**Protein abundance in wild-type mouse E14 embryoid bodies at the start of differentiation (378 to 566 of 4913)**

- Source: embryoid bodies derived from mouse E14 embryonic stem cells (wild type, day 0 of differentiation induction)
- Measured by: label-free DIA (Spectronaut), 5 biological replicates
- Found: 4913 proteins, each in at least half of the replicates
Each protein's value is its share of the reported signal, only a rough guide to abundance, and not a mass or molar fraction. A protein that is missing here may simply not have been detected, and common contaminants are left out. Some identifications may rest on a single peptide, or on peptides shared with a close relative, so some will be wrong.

| Gene | Accession | Protein name | Amount (%) | Seen in |
| --- | --- | --- | --- | --- |
| U2surp | Q6NV83 | U2 snRNP-associated SURP motif-containing protein | 0.042 | 5/5 |
| Btf3 | Q64152 | Transcription factor BTF3 | 0.042 | 5/5 |
| Vdac3 | Q60931 | Non-selective voltage-gated ion channel VDAC3 | 0.042 | 5/5 |
| Ppid | Q9CR16 | Peptidyl-prolyl cis-trans isomerase D | 0.042 | 5/5 |
| Top2a | Q01320 | DNA topoisomerase 2-alpha | 0.042 | 5/5 |
| Ssrp1 | Q08943 | FACT complex subunit SSRP1 | 0.041 | 5/5 |
| Dpy30 | Q99LT0 | Protein dpy-30 homolog | 0.041 | 5/5 |
| Capza1 | P47753 | F-actin-capping protein subunit alpha-1 | 0.041 | 5/5 |
| Park7 | Q99LX0 | Parkinson disease protein 7 homolog | 0.041 | 5/5 |
| Eif3c | Q8R1B4 | Eukaryotic translation initiation factor 3 subunit C | 0.041 | 5/5 |
| Eif4b | Q8BGD9 | Eukaryotic translation initiation factor 4B | 0.04 | 5/5 |
| Tubb1 | A2AQ07 | Tubulin beta-1 chain | 0.04 | 5/5 |
| Fscn1 | Q61553 | Fascin | 0.04 | 5/5 |
| Isyna1 | Q9JHU9 | Inositol-3-phosphate synthase 1 | 0.04 | 5/5 |
| Lrrc59 | Q922Q8 | Leucine-rich repeat-containing protein 59 | 0.04 | 5/5 |
| Eif4a3 | Q91VC3 | Eukaryotic initiation factor 4A-III | 0.04 | 5/5 |
| Mcm6 | P97311 | DNA replication licensing factor MCM6 | 0.04 | 5/5 |
| Cand1 | Q6ZQ38 | Cullin-associated NEDD8-dissociated protein 1 | 0.04 | 5/5 |
| Cse1l | Q9ERK4 | Exportin-2 | 0.04 | 5/5 |
| Glo1 | Q9CPU0 | Lactoylglutathione lyase | 0.04 | 5/5 |
| Psmd11 | Q8BG32 | 26S proteasome non-ATPase regulatory subunit 11 | 0.04 | 5/5 |
| Dhx9 | O70133 | ATP-dependent RNA helicase A | 0.04 | 5/5 |
| Psmc2 | P46471 | 26S proteasome regulatory subunit 7 | 0.04 | 5/5 |
| Tubb2b | Q9CWF2 | Tubulin beta-2B chain | 0.04 | 5/5 |
| Etf1 | Q8BWY3 | Eukaryotic peptide chain release factor subunit 1 | 0.04 | 5/5 |
| Psmc6 | P62334 | 26S proteasome regulatory subunit 10B | 0.039 | 5/5 |
| Ctbs | Q8R242 | Di-N-acetylchitobiase | 0.039 | 5/5 |
| Cdk1 | P11440 | Cyclin-dependent kinase 1 | 0.039 | 5/5 |
| Casp3 | P70677 | Caspase-3 | 0.039 | 5/5 |
| Top2b | Q64511 | DNA topoisomerase 2-beta | 0.039 | 5/5 |
| Mat2a | Q3THS6 | S-adenosylmethionine synthase isoform type-2 | 0.039 | 5/5 |
| Got2 | P05202 | Aspartate aminotransferase, mitochondrial | 0.039 | 5/5 |
| Banf1 | O54962 | Barrier-to-autointegration factor | 0.039 | 5/5 |
| Psmb6 | Q60692 | Proteasome subunit beta type-6 | 0.039 | 5/5 |
| Psmb2 | Q9R1P3 | Proteasome subunit beta type-2 | 0.039 | 5/5 |
| Ak2 | Q9WTP6 | Adenylate kinase 2, mitochondrial | 0.038 | 5/5 |
| Fubp1 | Q91WJ8 | Far upstream element-binding protein 1 | 0.038 | 5/5 |
| Gpi | P06745 | Glucose-6-phosphate isomerase | 0.038 | 5/5 |
| Cdk2 | P97377 | Cyclin-dependent kinase 2 | 0.038 | 5/5 |
| Snrpa | Q62189 | U1 small nuclear ribonucleoprotein A | 0.038 | 5/5 |
| Prdx6 | O08709 | Peroxiredoxin-6 | 0.038 | 5/5 |
| Lbr | Q3U9G9 | Delta(14)-sterol reductase LBR | 0.038 | 5/5 |
| Snrpg | P62309 | Small nuclear ribonucleoprotein G | 0.038 | 5/5 |
| Afg2a | Q3UMC0 | ATPase family gene 2 protein homolog A | 0.038 | 5/5 |
| Msh6 | P54276 | DNA mismatch repair protein Msh6 | 0.038 | 5/5 |
| Ruvbl1 | P60122 | RuvB-like 1 | 0.038 | 5/5 |
| Eif2b1 | Q99LC8 | Translation initiation factor eIF2B subunit alpha | 0.038 | 5/5 |
| U2af2 | P26369 | Splicing factor U2AF 65 kDa subunit | 0.037 | 5/5 |
| L1td1 | Q587J6 | LINE-1 type transposase domain-containing protein 1 | 0.037 | 5/5 |
| Tti1 | Q91V83 | TELO2-interacting protein 1 homolog | 0.037 | 5/5 |
| Paat | Q9D2Q3 | ATPase PAAT | 0.037 | 5/5 |
| Uba2 | Q9Z1F9 | SUMO-activating enzyme subunit 2 | 0.037 | 5/5 |
| H3c2 | P84228 | Histone H3.2 | 0.037 | 5/5 |
| Tubb6 | Q922F4 | Tubulin beta-6 chain | 0.037 | 5/5 |
| Actn4 | P57780 | Alpha-actinin-4 | 0.036 | 5/5 |
| U2af1 | Q9D883 | Splicing factor U2AF 35 kDa subunit | 0.036 | 5/5 |
| Rps6ka2 | Q9WUT3 | Ribosomal protein S6 kinase alpha-2 | 0.036 | 5/5 |
| Cyb5b | Q9CQX2 | Cytochrome b5 type B | 0.036 | 5/5 |
| Eif3l | Q8QZY1 | Eukaryotic translation initiation factor 3 subunit L | 0.036 | 5/5 |
| Psma5 | Q9Z2U1 | Proteasome subunit alpha type-5 | 0.036 | 5/5 |
| Hdac1 | O09106 | Histone deacetylase 1 | 0.036 | 5/5 |
| Gcc2 | Q8CHG3 | GRIP and coiled-coil domain-containing protein 2 | 0.036 | 5/5 |
| Usp5 | P56399 | Ubiquitin carboxyl-terminal hydrolase 5 | 0.035 | 5/5 |
| Cycs | P62897 | Cytochrome c, somatic | 0.035 | 5/5 |
| Bzw1 | Q9CQC6 | eIF5-mimic protein 2 | 0.035 | 5/5 |
| Akap12 | Q9WTQ5 | A-kinase anchor protein 12 | 0.035 | 5/5 |
| Prpf19 | Q99KP6 | Pre-mRNA-processing factor 19 | 0.035 | 5/5 |
| Bax | Q07813 | Apoptosis regulator BAX | 0.035 | 5/5 |
| Iars1 | Q8BU30 | Isoleucine--tRNA ligase, cytoplasmic | 0.035 | 5/5 |
| Idh1 | O88844 | Isocitrate dehydrogenase [NADP] cytoplasmic | 0.035 | 5/5 |
| Txnrd1 | Q9JMH6 | Thioredoxin reductase 1, cytoplasmic | 0.035 | 5/5 |
| Vars1 | Q9Z1Q9 | Valine--tRNA ligase | 0.034 | 5/5 |
| Dars1 | Q922B2 | Aspartate--tRNA ligase, cytoplasmic | 0.034 | 5/5 |
| Mccc1 | Q99MR8 | Methylcrotonoyl-CoA carboxylase subunit alpha, mitochondrial | 0.034 | 5/5 |
| Kpna2 | P52293 | Importin subunit alpha-1 | 0.034 | 5/5 |
| Nop56 | Q9D6Z1 | Nucleolar protein 56 | 0.033 | 5/5 |
| Hnrnpa0 | Q9CX86 | Heterogeneous nuclear ribonucleoprotein A0 | 0.033 | 5/5 |
| Fbxo30 | Q8BJL1 | F-box only protein 30 | 0.033 | 5/5 |
| Vwa8 | Q8CC88 | von Willebrand factor A domain-containing protein 8 | 0.033 | 4/5 |
| Psmc3 | O88685 | 26S proteasome regulatory subunit 6A | 0.033 | 5/5 |
| Bub3 | Q9WVA3 | Mitotic checkpoint protein BUB3 | 0.033 | 5/5 |
| Sae1 | Q9R1T2 | SUMO-activating enzyme subunit 1 | 0.033 | 5/5 |
| Psat1 | Q99K85 | Phosphoserine aminotransferase | 0.033 | 5/5 |
| Atp5me | Q06185 | ATP synthase F(0) complex subunit e, mitochondrial | 0.033 | 5/5 |
| Eif2a | Q8BJW6 | Eukaryotic translation initiation factor 2A | 0.033 | 5/5 |
| Pdha1 | P35486 | Pyruvate dehydrogenase E1 component subunit alpha, somatic form, mitochondrial | 0.032 | 5/5 |
| Psma6 | Q9QUM9 | Proteasome subunit alpha type-6 | 0.032 | 5/5 |
| Glrx3 | Q9CQM9 | Glutaredoxin-3 | 0.032 | 5/5 |
| Eif3b | Q8JZQ9 | Eukaryotic translation initiation factor 3 subunit B | 0.032 | 5/5 |
| Kars1 | Q99MN1 | Lysine--tRNA ligase | 0.032 | 5/5 |
| Myh6 | Q02566 | Myosin-6 | 0.032 | 5/5 |
| Eif3f | Q9DCH4 | Eukaryotic translation initiation factor 3 subunit F | 0.032 | 5/5 |
| Phgdh | Q61753 | D-3-phosphoglycerate dehydrogenase | 0.032 | 5/5 |
| Cox5b | P19536 | Cytochrome c oxidase subunit 5B, mitochondrial | 0.032 | 5/5 |
| Ahsa1 | Q8BK64 | Activator of 90 kDa heat shock protein ATPase homolog 1 | 0.032 | 5/5 |
| Ddb1 | Q3U1J4 | DNA damage-binding protein 1 | 0.032 | 5/5 |
| Supt16h | Q920B9 | FACT complex subunit SPT16 | 0.032 | 5/5 |
| Psmd13 | Q9WVJ2 | 26S proteasome non-ATPase regulatory subunit 13 | 0.032 | 5/5 |
| Atp5f1d | Q9D3D9 | ATP synthase F(1) complex subunit delta, mitochondrial | 0.031 | 5/5 |
| Eif3g | Q9Z1D1 | Eukaryotic translation initiation factor 3 subunit G | 0.031 | 5/5 |
| Calcoco1 | Q8CGU1 | Calcium-binding and coiled-coil domain-containing protein 1 | 0.031 | 5/5 |
| Sf3b1 | Q99NB9 | Splicing factor 3B subunit 1 | 0.031 | 5/5 |
| Hsph1 | Q61699 | Heat shock protein 105 kDa | 0.031 | 5/5 |
| Shmt1 | P50431 | Serine hydroxymethyltransferase, cytosolic | 0.031 | 5/5 |
| Ewsr1 | Q61545 | RNA-binding protein EWS | 0.031 | 5/5 |
| Ctbp2 | P56546 | C-terminal-binding protein 2 | 0.031 | 5/5 |
| Exosc5 | Q9CRA8 | Exosome complex component RRP46 | 0.031 | 5/5 |
| Snrpb/Snrpn | P27048 | Small nuclear ribonucleoprotein-associated protein B | 0.031 | 5/5 |
| Parp1 | P11103 | Poly [ADP-ribose] polymerase 1 | 0.031 | 5/5 |
| Slc3a2 | P10852 | Amino acid transporter heavy chain SLC3A2 | 0.031 | 5/5 |
| Idh3a | Q9D6R2 | Isocitrate dehydrogenase [NAD] subunit alpha, mitochondrial | 0.031 | 5/5 |
| Dstn | Q9R0P5 | Destrin | 0.031 | 5/5 |
| Pdia4 | P08003 | Protein disulfide-isomerase A4 | 0.031 | 5/5 |
| Rab11a | P62492 | Ras-related protein Rab-11A | 0.031 | 5/5 |
| Srsf6 | Q3TWW8 | Serine/arginine-rich splicing factor 6 | 0.031 | 5/5 |
| Gmps | Q3THK7 | GMP synthase [glutamine-hydrolyzing] | 0.03 | 5/5 |
| Csnk2a1 | Q60737 | Casein kinase II subunit alpha | 0.03 | 5/5 |
| Rab7a | P51150 | Ras-related protein Rab-7a | 0.03 | 5/5 |
| Atp5if1 | O35143 | ATPase inhibitor, mitochondrial | 0.03 | 5/5 |
| Rsl1d1 | Q8BVY0 | Ribosomal L1 domain-containing protein 1 | 0.03 | 5/5 |
| Rtn4 | Q99P72 | Reticulon-4 | 0.03 | 5/5 |
| Hprt1 | P00493 | Hypoxanthine-guanine phosphoribosyltransferase | 0.03 | 5/5 |
| Atp6v1b2 | P62814 | V-type proton ATPase subunit B, brain isoform | 0.03 | 5/5 |
| Psmb5 | O55234 | Proteasome subunit beta type-5 | 0.03 | 5/5 |
| Tecr | Q9CY27 | Very-long-chain enoyl-CoA reductase | 0.03 | 5/5 |
| Nedd4l | Q8CFI0 | E3 ubiquitin-protein ligase NEDD4-like | 0.03 | 5/5 |
| Nars1 | Q8BP47 | Asparagine--tRNA ligase, cytoplasmic | 0.03 | 5/5 |
| Psma3 | O70435 | Proteasome subunit alpha type-3 | 0.03 | 5/5 |
| Ube2i | P63280 | SUMO-conjugating enzyme UBC9 | 0.03 | 5/5 |
| Mcm4 | P49717 | DNA replication licensing factor MCM4 | 0.03 | 5/5 |
| Acp1 | Q9D358 | Low molecular weight phosphotyrosine protein phosphatase | 0.03 | 5/5 |
| Eif3a | P23116 | Eukaryotic translation initiation factor 3 subunit A | 0.03 | 5/5 |
| Rad23b | P54728 | UV excision repair protein RAD23 homolog B | 0.03 | 5/5 |
| Ddost | O54734 | Dolichyl-diphosphooligosaccharide--protein glycosyltransferase 48 kDa subunit | 0.03 | 5/5 |
| Cbx3 | P23198 | Chromobox protein homolog 3 | 0.029 | 5/5 |
| Nabp2 | Q8R2Y9 | SOSS complex subunit B1 | 0.029 | 4/5 |
| Mcm7 | Q61881 | DNA replication licensing factor MCM7 | 0.029 | 5/5 |
| Cox6b1 | P56391 | Cytochrome c oxidase subunit 6B1 | 0.029 | 5/5 |
| Matr3 | Q8K310 | Matrin-3 | 0.029 | 5/5 |
| Snd1 | Q78PY7 | Staphylococcal nuclease domain-containing protein 1 | 0.029 | 5/5 |
| Mpp7 | Q8BVD5 | MAGUK p55 subfamily member 7 | 0.029 | 5/5 |
| Tnpo1 | Q8BFY9 | Transportin-1 | 0.029 | 5/5 |
| Cpb2 | Q9JHH6 | Carboxypeptidase B2 | 0.029 | 5/5 |
| Rhoa | Q9QUI0 | Transforming protein RhoA | 0.029 | 5/5 |
| Psma2 | P49722 | Proteasome subunit alpha type-2 | 0.029 | 5/5 |
| Psmb1 | O09061 | Proteasome subunit beta type-1 | 0.029 | 5/5 |
| Nme1 | P15532 | Nucleoside diphosphate kinase A | 0.029 | 5/5 |
| Psmd14 | O35593 | 26S proteasome non-ATPase regulatory subunit 14 | 0.028 | 5/5 |
| Lig1 | P37913 | DNA ligase 1 | 0.028 | 5/5 |
| Etfb | Q9DCW4 | Electron transfer flavoprotein subunit beta | 0.028 | 5/5 |
| Cox6c | Q9CPQ1 | Cytochrome c oxidase subunit 6C | 0.028 | 5/5 |
| Umps | P13439 | Uridine 5'-monophosphate synthase | 0.028 | 5/5 |
| Ass1 | P16460 | Argininosuccinate synthase | 0.028 | 5/5 |
| Wdr77 | Q99J09 | Methylosome protein WDR77 | 0.028 | 5/5 |
| Arpc4 | P59999 | Actin-related protein 2/3 complex subunit 4 | 0.028 | 5/5 |
| Aco2 | Q99KI0 | Aconitate hydratase, mitochondrial | 0.028 | 5/5 |
| Eif3e | P60229 | Eukaryotic translation initiation factor 3 subunit E | 0.028 | 5/5 |
| Prkcsh | O08795 | Glucosidase 2 subunit beta | 0.028 | 5/5 |
| Ube2k | P61087 | Ubiquitin-conjugating enzyme E2 K | 0.028 | 5/5 |
| Fxr1 | Q61584 | RNA-binding protein FXR1 | 0.028 | 5/5 |
| Psip1 | Q99JF8 | PC4 and SFRS1-interacting protein | 0.028 | 5/5 |
| Ganab | Q8BHN3 | Neutral alpha-glucosidase AB | 0.028 | 5/5 |
| Atp5pf | P97450 | ATP synthase peripheral stalk subunit F6, mitochondrial | 0.028 | 5/5 |
| Lypla1 | P97823 | Acyl-protein thioesterase 1 | 0.028 | 5/5 |
| Prmt5 | Q8CIG8 | Protein arginine N-methyltransferase 5 | 0.028 | 5/5 |
| Myl1 | P05977 | Myosin light chain 1/3, skeletal muscle isoform | 0.028 | 5/5 |
| Gsr | P47791 | Glutathione reductase, mitochondrial | 0.027 | 5/5 |
| Myl12b | Q3THE2 | Myosin regulatory light chain 12B | 0.027 | 5/5 |
| Eprs1 | Q8CGC7 | Bifunctional glutamate/proline--tRNA ligase | 0.027 | 5/5 |
| Pfas | Q5SUR0 | Phosphoribosylformylglycinamidine synthase | 0.027 | 5/5 |
| Dppa5a | Q9CQS7 | Developmental pluripotency-associated protein 5A | 0.027 | 5/5 |
| Ilf2 | Q9CXY6 | Interleukin enhancer-binding factor 2 | 0.027 | 5/5 |
| Vat1 | Q62465 | Synaptic vesicle membrane protein VAT-1 homolog | 0.027 | 5/5 |
| Psmd7 | P26516 | 26S proteasome non-ATPase regulatory subunit 7 | 0.027 | 5/5 |
| Mrps33 | Q9D2R8 | Small ribosomal subunit protein mS33 | 0.027 | 5/5 |
| Lrpprc | Q6PB66 | Leucine-rich PPR motif-containing protein, mitochondrial | 0.027 | 5/5 |
| Copg2 | Q9QXK3 | Coatomer subunit gamma-2 | 0.027 | 5/5 |
| Etfa | Q99LC5 | Electron transfer flavoprotein subunit alpha, mitochondrial | 0.027 | 5/5 |
| Eif6 | O55135 | Eukaryotic translation initiation factor 6 | 0.027 | 5/5 |
| Psme1 | P97371 | Proteasome activator complex subunit 1 | 0.027 | 5/5 |
| Hadh | Q61425 | Hydroxyacyl-coenzyme A dehydrogenase, mitochondrial | 0.027 | 5/5 |
| Psmc5 | P62196 | 26S proteasome regulatory subunit 8 | 0.027 | 5/5 |
| Tma7 | Q8K003 | Translation machinery-associated protein 7 | 0.026 | 5/5 |
| Blmh | Q8R016 | Bleomycin hydrolase | 0.026 | 5/5 |
| Farsa | Q8C0C7 | Phenylalanine--tRNA ligase alpha subunit | 0.026 | 5/5 |
| Igf2bp3 | Q9CPN8 | Insulin-like growth factor 2 mRNA-binding protein 3 | 0.026 | 5/5 |
| Ube2d2 | P62838 | Ubiquitin-conjugating enzyme E2 D2 | 0.026 | 5/5 |
| Capzb | P47757 | F-actin-capping protein subunit beta | 0.026 | 5/5 |
| Eif4h | Q9WUK2 | Eukaryotic translation initiation factor 4H | 0.026 | 5/5 |